Title: LOC103630297 – RuBisCO large subunit-binding protein subunit alpha_ chloroplastic in Zea mays

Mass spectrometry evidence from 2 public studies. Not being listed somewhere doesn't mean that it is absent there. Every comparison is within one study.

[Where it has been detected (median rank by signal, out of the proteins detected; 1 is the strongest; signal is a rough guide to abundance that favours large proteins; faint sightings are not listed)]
- leaf [rank 80 of 1400 (2 studies, 47 to 110)]

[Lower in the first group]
- PEG osmotic stress vs control in tolerant line, in leaves of popcorn maize seedlings of the osmotic-tolerant inbred line 1824-2: 2.1x (n=3)
- PEG osmotic stress vs control in sensitive line, in leaves of popcorn maize seedlings of the osmotic-sensitive inbred line 1877-3: 3.6x (n=3)